## Adk, Adenosine kinase in Rattus norvegicus

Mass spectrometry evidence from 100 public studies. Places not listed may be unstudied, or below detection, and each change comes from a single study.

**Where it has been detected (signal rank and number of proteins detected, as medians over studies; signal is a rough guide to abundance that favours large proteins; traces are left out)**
• primary hepatocytes — #150 of 2200 (1 study)
• liver — #200 of 3000 (14 studies, middle half 160 to 300)
• lung — #360 of 5100 (3 studies, 220 to 520)
• primitive heart tube — #630 of 7100 (1 study)
• spermatids — #540 of 4200 (1 study)
• colon — #350 of 1800 (1 study)
• kidney — #530 of 4000 (6 studies, 380 to 800)
• cultured neuronal cells — #670 of 6300 (1 study)
• testis — #480 of 3000 (4 studies, 420 to 710)
• frontal cortex — #660 of 5800 (2 studies, 420 to 910)
• spermatocytes — #580 of 4300 (1 study)
• NR8383 cells — #550 of 3700 (2 studies, 410 to 680)
• prostate — #620 of 3900 (1 study)
• PC12 cells — #650 of 3600 (3 studies, 220 to 780)
• spinal cord — #810 of 5500 (4 studies, 590 to 2900)
• RCS cells — #650 of 3400 (1 study)
• Sertoli cells — #760 of 4400 (1 study)
• ovary — #570 of 2400 (1 study)
• INS-1 cells — #830 of 5000 (1 study)
• submandibular gland — #800 of 4700 (1 study)
• thymus — #740 of 3800 (1 study)
• oligodendrocyte precursor cells — #710 of 3400 (1 study)
• urine — #530 of 1900 (1 study)
• ependymal cells — #420 of 1100 (1 study)
• spleen — #640 of 2600 (1 study)
• right ventricle — #940 of 5300 (1 study)
• INS-1E cells — #1000 of 6300 (2 studies, 860 to 1200)
• INS-1 832/13 cells — #760 of 3200 (1 study)
• heart primordium — #1200 of 7200 (1 study)
• heart left ventricle — #790 of 3300 (4 studies, 720 to 880)
• muscle — #520 of 1400 (1 study)
• astrocytes — #850 of 3700 (1 study)
• left ventricle — #1100 of 5400 (1 study)
• trigeminal ganglion — #1000 of 4800 (1 study)
• bone marrow mesenchymal stromal cells — #1300 of 7300 (1 study)
• NR8383 macrophages — #550 of 1300 (1 study)
• cerebellar white matter — #1100 of 4900 (1 study)
• cardiomyocytes — #930 of 3500 (4 studies, 470 to 1100)
• liver microtissues — #480 of 880 (1 study)
• right atrium — #1300 of 5700 (1 study)
• heart — #770 of 2100 (11 studies, middle half 700 to 890)
• brain — #930 of 3000 (8 studies, middle half 660 to 1200)
• left atrium — #1300 of 5600 (1 study)
• kidney tubules — #1400 of 5900 (1 study)
• neocortex — #1100 of 3300 (1 study)
• bronchoalveolar lavage fluid — #640 of 1100 (1 study)
• skeletal muscle — #1000 of 2600 (2 studies, 790 to 1200)
• cerebellum molecular layer — #1400 of 5100 (1 study)
• heart ventricle — #970 of 2100 (1 study)
• medial amygdala — #1400 of 4500 (1 study)
• lateral septum — #1300 of 3800 (1 study)
• cardiomyocyte-neuron co-culture — #1100 of 2500 (1 study)
• nucleus accumbens — #1700 of 5900 (2 studies, 1500 to 1900)
• neurointermediate lobe of pituitary — #1900 of 7400 (2 studies, 1800 to 2000)
• cochlea — #1100 of 2000 (1 study)
• hippocampus — #1600 of 4400 (9 studies, middle half 1100 to 1600)
• C6 cells — #920 of 1300 (1 study)
• cardiac fibroblasts — #1400 of 2800 (1 study)
• medial prefrontal cortex — #1800 of 4500 (1 study)
• R28 cells — #1800 of 4200 (1 study)
• glomerulus — #2200 of 6200 (1 study)
• cortical neurons — #2100 of 4700 (1 study)
• cerebral cortex — #2100 of 3900 (1 study)
• atrial cardiomyocytes — #2400 of 4400 (1 study)

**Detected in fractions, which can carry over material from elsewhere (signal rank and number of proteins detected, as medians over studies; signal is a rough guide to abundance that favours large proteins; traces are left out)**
• juxtamedullary renal cortex, depleted of abundant proteins — #170 of 1500 (1 study)
• outer renal cortex, depleted of abundant proteins — #190 of 1500 (1 study)
• primary hepatocytes, culture medium — #150 of 720 (1 study)
• INS-1E cells, cytoplasm — #550 of 6800 (1 study)
• PC12 cells, culture medium — #400 of 1900 (1 study)
• prefrontal cortex, cytosol — #330 of 1200 (2 studies)
• cultured neuronal cells, culture medium — #560 of 2900 (1 study)
• liver, microsomes — #1200 of 5400 (1 study)
• frontal cortex, synaptosomes — #1400 of 6700 (1 study)

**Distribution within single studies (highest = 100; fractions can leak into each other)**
• liver 100, kidney 31, lung 30, testis 22, down to skeletal muscle 10
• kidney 100, lung 82, testis 60, skeletal muscle 28
• liver 100, kidney 31, testis 27, brain 20
• fractions of INS-1E cells: cytoplasm 100, whole 29, nucleus 1, membranes 1

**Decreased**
• colonic epithelial cells isolated from male Wistar Munich rats; bile acid diet (1% w/w, 10 days) vs control diet: 1.6x (n=5)
• neonatal rat ventricular myocytes in culture; Tbx18 transduction vs GFP transduction: 1.5x (n=5)

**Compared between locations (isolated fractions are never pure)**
• Rattus norvegicus; brain vs liver: 4.6x lower (n=3)
• Rattus norvegicus; cardiac fibroblasts vs cardiomyocytes: 2x lower (n=3)
• Rattus norvegicus INS-1E cells; cytoplasm vs total lysate: 2.5x higher (n=3)
• Rattus norvegicus INS-1E cells; membrane fraction vs total lysate: 54x lower (n=3)
• Rattus norvegicus INS-1E cells; nucleus vs total lysate: 35x lower (n=3)
• Rattus norvegicus; kidney vs liver: 3.1x lower (n=3)
• heart tissue of rats; left atrium vs left ventricle: 1.5x lower (n=3)
• Rattus norvegicus; liver vs brain: 6.9x higher (n=8, technical repeats)
• Rattus norvegicus; skeletal muscle vs liver, both fresh frozen: 6.1x lower (n=4)
• heart tissue of rats; right atrium vs right ventricle: 1.7x lower (n=3)
• Rattus norvegicus; leg muscle vs kidney: 3.2x lower (n=4)
• Rattus norvegicus; testis vs liver, both fresh frozen: 3.9x lower (n=4)
• Rattus norvegicus; testis vs kidney: 1.6x lower (n=4)
• Rattus norvegicus; testis vs liver: 3.4x lower (n=3)